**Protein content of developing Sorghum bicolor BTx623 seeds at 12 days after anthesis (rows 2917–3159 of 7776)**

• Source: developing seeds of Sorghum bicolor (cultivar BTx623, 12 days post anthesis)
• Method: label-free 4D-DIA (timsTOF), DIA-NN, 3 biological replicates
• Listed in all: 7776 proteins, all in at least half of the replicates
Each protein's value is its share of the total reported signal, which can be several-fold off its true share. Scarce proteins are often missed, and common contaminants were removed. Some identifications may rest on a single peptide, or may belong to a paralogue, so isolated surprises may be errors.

Band 7 domain-containing protein (SORBI_3002G180100): 49 ppm; Charged multivesicular body protein 4b (SORBI_3001G047400): 49 ppm; Protein kinase domain-containing protein (SORBI_3004G322600): 49 ppm; CCR4-NOT transcription complex subunit 3 (SORBI_3001G151100): 49 ppm; RRM domain-containing protein (SORBI_3006G098500): 49 ppm; UBX domain-containing protein (SORBI_3007G180600): 49 ppm; Uncharacterized protein (SORBI_3008G168400): 49 ppm; CRAL-TRIO domain-containing protein (SORBI_3001G011400): 49 ppm; TauD/TfdA-like domain-containing protein (SORBI_3003G035900): 49 ppm; RRM domain-containing protein (SORBI_3002G067600): 49 ppm; Conserved oligomeric Golgi complex subunit 7 (SORBI_3010G223400): 49 ppm; Association with the SNF1 complex (ASC) domain-containing protein (SORBI_3009G180200): 49 ppm; 4-coumarate--CoA ligase (SORBI_3010G214900): 49 ppm; Malate synthase (SORBI_3006G127100): 49 ppm; Myosin-17-like (SORBI_3003G198800): 49 ppm; phosphomevalonate kinase (SORBI_3001G434700): 49 ppm; V-type proton ATPase subunit F (SORBI_3004G352500): 49 ppm; GHMP kinase N-terminal domain-containing protein (SORBI_3004G037900): 49 ppm; GBF-interacting protein 1 N-terminal domain-containing protein (SORBI_3010G077500): 49 ppm; BEACH domain-containing protein C2 (SORBI_3006G173200): 49 ppm; E3 ubiquitin-protein ligase listerin (SORBI_3005G028600): 49 ppm; EF-hand domain-containing protein (SORBI_3010G188800): 49 ppm; Cytochrome P450 77A3 (SORBI_3010G231600): 49 ppm, seen in 2 of 3.
Uncharacterized protein (SORBI_3002G337600): 49 ppm; Calcineurin B-like protein (CBL03): 49 ppm; Long-chain-fatty-acid--CoA ligase (SORBI_3009G031400): 49 ppm; Haloacid dehalogenase-like hydrolase domain-containing protein 3 (SORBI_3010G220200): 49 ppm; Protein kinase domain-containing protein (SORBI_3004G069200): 49 ppm; Uncharacterized protein (SORBI_3002G211501): 49 ppm; heme oxygenase (biliverdin-producing) (SORBI_3010G184600): 49 ppm; protein-L-isoaspartate(D-aspartate) O-methyltransferase (SORBI_3007G171950): 49 ppm; RRM domain-containing protein (SORBI_3003G422900): 49 ppm; Microtubule-associated protein MAP65-1a (SORBI_3010G129700): 48 ppm; CNH domain-containing protein (SORBI_3001G114000): 48 ppm; polyribonucleotide nucleotidyltransferase (SORBI_3002G045700): 48 ppm; Uncharacterized protein (SORBI_3001G501200): 48 ppm; DEP domain-containing protein (SORBI_3010G091000): 48 ppm; O-methyltransferase domain-containing protein (SORBI_3005G101900): 48 ppm; VHS domain-containing protein (SORBI_3003G008500): 48 ppm; glutamate--tRNA ligase (SORBI_3001G221500): 48 ppm; Proline dehydrogenase (SORBI_3001G304700): 48 ppm; Thylakoid membrane protein slr0575 (SORBI_3007G108900): 48 ppm; Peptidase A1 domain-containing protein (SORBI_3008G184000): 48 ppm; Uncharacterized protein (SORBI_3002G249800): 48 ppm; Adenylosuccinate synthetase 2, chloroplastic (PURA2): 48 ppm; Serine/threonine-protein phosphatase (SORBI_3009G050000): 48 ppm.
Importin N-terminal domain-containing protein (SORBI_3005G222000): 48 ppm; Major facilitator superfamily (MFS) profile domain-containing protein (SORBI_3006G102500): 48 ppm; Acyl-[acyl-carrier-protein] hydrolase (SORBI_3002G256800): 48 ppm; non-specific serine/threonine protein kinase (SORBI_3008G053300): 48 ppm; J domain-containing protein (SORBI_3001G301700): 48 ppm; J domain-containing protein (SORBI_3001G349400): 48 ppm; Diacylglycerol kinase (SORBI_3007G062000): 48 ppm; Peptidase A1 domain-containing protein (SORBI_3003G256900): 48 ppm; CBS domain-containing protein (SORBI_3003G404100): 48 ppm; ENTH domain-containing protein (SORBI_3001G420700): 48 ppm; Uncharacterized protein (SORBI_3005G129700): 48 ppm; Tyrosinase copper-binding domain-containing protein (SORBI_3006G181300): 48 ppm; Secretory carrier-associated membrane protein (SORBI_3006G200901): 48 ppm; SNARE-complex protein Syntaxin-18 N-terminal domain-containing protein (SORBI_3006G180000): 48 ppm; ribose-phosphate diphosphokinase (SORBI_3010G193600): 48 ppm; PH domain-containing protein (SORBI_3009G156300): 48 ppm; Nucleoporin Nup133/Nup155-like N-terminal domain-containing protein (SORBI_3001G450000): 48 ppm; Ubiquitin-like domain-containing protein (SORBI_3003G152600): 48 ppm; NADH-ubiquinone oxidoreductase 21kDa subunit N-terminal domain-containing protein (SORBI_3007G134900): 48 ppm; TATA element modulatory factor 1 TATA binding domain-containing protein (SORBI_3009G229600): 48 ppm; DM2 domain-containing protein (SORBI_3001G081700): 48 ppm; Uncharacterized protein (SORBI_3006G129000): 48 ppm; RRM domain-containing protein (SORBI_3007G212300): 48 ppm.
START domain-containing protein (SORBI_3007G139600): 48 ppm; FG-GAP repeat-containing protein (SORBI_3010G278600): 48 ppm; 3-dehydroquinate synthase (SORBI_3001G489400): 48 ppm; Premnaspirodiene oxygenase (SORBI_3008G039501): 48 ppm, seen in 2 of 3; GDSL esterase/lipase (SORBI_3004G207500): 48 ppm; DNA replication licensing factor MCM6 (SORBI_3009G087000): 48 ppm; ATP-dependent Clp protease proteolytic subunit (SORBI_3006G153200): 48 ppm; Uncharacterized protein (SORBI_3009G179700): 48 ppm; Uncharacterized protein (SORBI_3010G082850): 48 ppm; Superoxide dismutase [Cu-Zn] (SORBI_3001G453800): 48 ppm; 5'-3' exoribonuclease (SORBI_3001G058700): 48 ppm; Cellulose synthase (SORBI_3002G075500): 48 ppm; Association with the SNF1 complex (ASC) domain-containing protein (SORBI_3001G390500): 48 ppm; Uncharacterized protein (SORBI_3003G102400): 47 ppm; alanine--glyoxylate transaminase (SORBI_3007G213700): 47 ppm; Uncharacterized protein (SORBI_3008G139900): 47 ppm; Bacterial surface antigen (D15) domain-containing protein (SORBI_3009G169200): 47 ppm; Uncharacterized protein (SORBI_3001G462600): 47 ppm; Plasma membrane ATPase (SORBI_3010G063700): 47 ppm; Uncharacterized protein (SORBI_3009G183500): 47 ppm; BolA-like protein (SORBI_3010G140600): 47 ppm; FAD-binding domain-containing protein (SORBI_3006G078100): 47 ppm; Purple acid phosphatase (SORBI_3001G013800): 47 ppm.
AAA+ ATPase domain-containing protein (SORBI_3004G243600): 47 ppm; TBC1 domain family member 15 (SORBI_3004G264400): 47 ppm; Plastocyanin-like domain-containing protein (SORBI_3003G088900): 47 ppm; Haloacid dehalogenase-like hydrolase domain-containing protein 3 (SORBI_3007G056300): 47 ppm; Cytochrome P450 (SORBI_3003G009700): 47 ppm, seen in 2 of 3; Lysosomal beta A mannosidase (SORBI_3009G126000): 47 ppm; 3-ketoacyl-CoA synthase (SORBI_3001G453200): 47 ppm; Protein FLUORESCENT IN BLUE LIGHT, chloroplastic (SORBI_3004G196800): 47 ppm; asparagine--tRNA ligase (SORBI_3001G420400): 47 ppm; Thaumatin-like protein (SORBI_3010G241100): 47 ppm; Trafficking protein particle complex subunit 6B (SORBI_3006G056200): 47 ppm; Peptidase M48 domain-containing protein (SORBI_3004G247100): 47 ppm; GDP-mannose 4,6-dehydratase (SORBI_3010G028200): 47 ppm; Receptor-like serine/threonine-protein kinase (SORBI_3003G319500): 47 ppm; Hpc2-related domain-containing protein (SORBI_3003G379200): 47 ppm; NAD(P)H dehydrogenase (quinone) (SORBI_3003G429000): 47 ppm; guanylate kinase (SORBI_3001G389500): 47 ppm; Germin-like protein (SORBI_3004G165300): 47 ppm; DNA helicase (SORBI_3009G172950): 47 ppm; Transmembrane 9 superfamily member (SORBI_3005G062200): 47 ppm; Core Histone H2A/H2B/H3 domain-containing protein (SORBI_3009G178900): 47 ppm; Complex 1 LYR protein domain-containing protein (SORBI_3001G432000): 47 ppm; Temperature-induced lipocalin-1 (TIL-1): 47 ppm.
Uncharacterized protein (SORBI_3001G420100): 47 ppm; Large ribosomal subunit protein uL2cz/uL2cy (rpl2-A): 47 ppm; HotDog ACOT-type domain-containing protein (SORBI_3002G265300): 47 ppm; DUF4057 domain-containing protein (SORBI_3002G380700): 47 ppm; Protein HEAT-STRESS-ASSOCIATED 32 (SORBI_3010G233200): 47 ppm; Calcium-binding EF hand family protein (SORBI_3010G275500): 47 ppm; N-acetyltransferase domain-containing protein (SORBI_3006G231500): 47 ppm; B30.2/SPRY domain-containing protein (SORBI_3004G177300): 47 ppm; UBC core domain-containing protein (SORBI_3010G251000): 47 ppm; 30S ribosomal protein S31, chloroplastic (SORBI_3003G393800): 47 ppm; Methyltransferase (SORBI_3003G379600): 47 ppm; Importin N-terminal domain-containing protein (SORBI_3002G429300): 46 ppm; Probable cinnamyl alcohol dehydrogenase (CAD): 46 ppm; GHMP kinase N-terminal domain-containing protein (SORBI_3008G000400): 46 ppm; Uncharacterized protein (SORBI_3001G133900): 46 ppm; Cytochrome c oxidase subunit Vb (SORBI_3009G251600): 46 ppm; Uncharacterized protein (SORBI_3007G144300): 46 ppm; Peroxidase (SORBI_3009G055100): 46 ppm; Bifunctional inhibitor/plant lipid transfer protein/seed storage helical domain-containing protein (SORBI_3002G078700): 46 ppm; glutathione-specific gamma-glutamylcyclotransferase (SORBI_3006G097200): 46 ppm; PUM-HD domain-containing protein (SORBI_3004G347400): 46 ppm; non-specific serine/threonine protein kinase (SORBI_3002G317300): 46 ppm; Sister chromatid cohesion protein (SORBI_3002G008900): 46 ppm.
Spermatogenesis-associated protein 20-like TRX domain-containing protein (SORBI_3003G418200): 46 ppm; Amidase domain-containing protein (SORBI_3006G002400): 46 ppm; glutathione transferase (SORBI_3004G182800): 46 ppm; HMA domain-containing protein (SORBI_3010G250900): 46 ppm; CCHC-type domain-containing protein (SORBI_3001G309100): 46 ppm; Peroxisome biogenesis protein 22 (SORBI_3006G225300): 46 ppm; Uncharacterized protein (SORBI_3003G050200): 46 ppm; GHMP kinase N-terminal domain-containing protein (SORBI_3010G253200): 46 ppm; GMP synthase [glutamine-hydrolyzing] (SORBI_3006G278500): 46 ppm; MIF4G domain-containing protein (SORBI_3004G223000): 46 ppm; H15 domain-containing protein (SORBI_3010G079900): 46 ppm; protein-serine/threonine phosphatase (SORBI_3002G312900): 46 ppm; valine--tRNA ligase (SORBI_3002G042500): 46 ppm; Golgin-84 (SORBI_3003G293000): 46 ppm; Uncharacterized protein (SORBI_3007G211500): 46 ppm; Protein YIP (SORBI_3003G217100): 46 ppm; Inositol-pentakisphosphate 2-kinase (SORBI_3006G251500): 46 ppm; Uncharacterized protein (SORBI_3009G242900): 46 ppm; Peptidase A1 domain-containing protein (SORBI_3007G097100): 46 ppm; glucan endo-1,3-beta-D-glucosidase (SORBI_3004G036800): 46 ppm; RRM domain-containing protein (SORBI_3001G041100): 46 ppm; Malic enzyme (SORBI_3009G108700): 46 ppm; Peptidase S9 prolyl oligopeptidase catalytic domain-containing protein (SORBI_3010G083900): 46 ppm.
NADH dehydrogenase [ubiquinone] 1 beta subcomplex subunit 2 (SORBI_3009G212200): 46 ppm; Transcriptional regulatory protein (SORBI_3009G201600): 46 ppm; hydroperoxide dehydratase (SORBI_3001G077400): 46 ppm; Plastid lipid-associated protein/fibrillin conserved domain-containing protein (SORBI_3001G122300): 46 ppm; Uncharacterized protein (SORBI_3006G255900): 46 ppm; ER membrane protein complex subunit 7 beta-sandwich domain-containing protein (SORBI_3010G205300): 46 ppm; Alkaline/neutral invertase (SORBI_3004G172700): 46 ppm; FAD synthase (SORBI_3003G118200): 46 ppm; Phospholipase/carboxylesterase/thioesterase domain-containing protein (SORBI_3003G048500): 46 ppm; Uncharacterized protein (SORBI_3001G293700): 46 ppm; choline-phosphate cytidylyltransferase (SORBI_3004G058200): 46 ppm; DUF7148 domain-containing protein (SORBI_3003G365200): 46 ppm; Pyruvate kinase (SORBI_3005G101400): 46 ppm; Myb-like domain-containing protein (SORBI_3001G194600): 46 ppm; MSP domain-containing protein (SORBI_3006G160200): 46 ppm; Uncharacterized protein (SORBI_3002G139200): 46 ppm; Glycosyltransferase (SORBI_3006G024000): 46 ppm; WRKY domain-containing protein (SORBI_3007G111600): 46 ppm; Putative photoreceptor-interacting protein (S250_18C08.32): 46 ppm; MPN domain-containing protein (SORBI_3001G105100): 46 ppm; SIT4 phosphatase-associated family protein (SORBI_3006G219600): 46 ppm; Intron-binding protein aquarius (SORBI_3001G352900): 45 ppm; DUF7894 domain-containing protein (SORBI_3004G194900): 45 ppm.
Peroxidase (SORBI_3006G247800): 45 ppm; Calcium-transporting ATPase (SORBI_3006G206800): 45 ppm; N-acetyltransferase domain-containing protein (SORBI_3001G501600): 45 ppm; Peroxidase (SORBI_3004G105100): 45 ppm; Calponin-homology (CH) domain-containing protein (SORBI_3004G259000): 45 ppm; Polygalacturonase (SORBI_3009G216100): 45 ppm; HTH La-type RNA-binding domain-containing protein (SORBI_3002G280900): 45 ppm; Uncharacterized protein (SORBI_3010G258100): 45 ppm; Sulfurtransferase (SORBI_3004G053000): 45 ppm; Uncharacterized protein (SORBI_3006G224800): 45 ppm; Cytochrome b561 and DOMON domain-containing protein (SORBI_3007G198100): 45 ppm; Acyl-coenzyme A oxidase (SORBI_3010G001900): 45 ppm; Purple acid phosphatase (SORBI_3002G303700): 45 ppm; Calcium load-activated calcium channel (SORBI_3001G110300): 45 ppm; RRM domain-containing protein (SORBI_3005G229000): 45 ppm; TMEM205-like domain-containing protein (SORBI_3008G127500): 45 ppm; RRM domain-containing protein (SORBI_3007G018200): 45 ppm; Rad21/Rec8-like protein N-terminal domain-containing protein (SORBI_3003G389200): 45 ppm; Phi-1-like phosphate-induced protein (SORBI_3004G229300): 45 ppm; RNA helicase (SORBI_3001G201500): 45 ppm; DNA-directed RNA polymerase subunit beta (SORBI_3001G155000): 45 ppm; Maspardin (SORBI_3001G263200): 45 ppm; Tr-type G domain-containing protein (SORBI_3006G200700): 45 ppm.
Uncharacterized protein (SORBI_3009G161900): 45 ppm; CobW C-terminal domain-containing protein (SORBI_3004G333400): 45 ppm; Cytochrome P450 (SORBI_3004G057900): 45 ppm; Mannosyltransferase (SORBI_3003G023300): 45 ppm; Uncharacterized protein (SORBI_3006G134100): 45 ppm; Aspartokinase (SORBI_3003G412100): 45 ppm; RNA polymerase subunit H/Rpb5 C-terminal domain-containing protein (SORBI_3006G127500): 45 ppm; RanBP2-type domain-containing protein (SORBI_3002G306400): 45 ppm; Uncharacterized protein (SORBI_3009G059400): 45 ppm; DUF1421 domain-containing protein (SORBI_3003G299000): 45 ppm; 4-hydroxy-tetrahydrodipicolinate reductase (SORBI_3007G171200): 45 ppm; Cleavage and polyadenylation specificity factor 160 kDa subunit (SORBI_3006G033101): 45 ppm; AB hydrolase-1 domain-containing protein (SORBI_3003G365100): 45 ppm; EF-hand domain-containing protein (SORBI_3001G428000): 45 ppm; peptidylprolyl isomerase (SORBI_3007G185100): 45 ppm; P-type Cu(+) transporter (SORBI_3006G173800): 45 ppm; Vesicle transport protein (SORBI_3002G398000): 45 ppm; AAA+ ATPase domain-containing protein (SORBI_3003G225800): 45 ppm; J domain-containing protein (SORBI_3008G123500): 45 ppm; Zeta-carotene desaturase (SORBI_3002G072400): 45 ppm; thioredoxin-dependent peroxiredoxin (SORBI_3010G072900): 45 ppm; PB1 domain-containing protein (SORBI_3002G293300): 45 ppm; Large ribosomal subunit protein uL15/eL18 domain-containing protein (SORBI_3001G453300): 45 ppm.
UNC-50 family protein (SORBI_3002G141700): 45 ppm; Chlorophyll a-b binding protein, chloroplastic (SORBI_3002G339200): 45 ppm; glucose-6-phosphate 1-epimerase (SORBI_3004G062000): 45 ppm, seen in 2 of 3; BAG domain-containing protein (SORBI_3009G194700): 45 ppm; USP domain-containing protein (SORBI_3010G236400): 45 ppm; K Homology domain-containing protein (SORBI_3001G207000): 45 ppm; SAC domain-containing protein (SORBI_3004G176200): 44 ppm; Glycosyltransferase (SORBI_3003G047800): 44 ppm; Succinate dehydrogenase subunit 5, mitochondrial (SORBI_3003G340700): 44 ppm; Uncharacterized protein (SORBI_3006G279200): 44 ppm; Large ribosomal subunit protein uL3c (SORBI_3004G034500): 44 ppm; cysteine dioxygenase (SORBI_3009G255500): 44 ppm; non-specific serine/threonine protein kinase (SORBI_3009G082600): 44 ppm.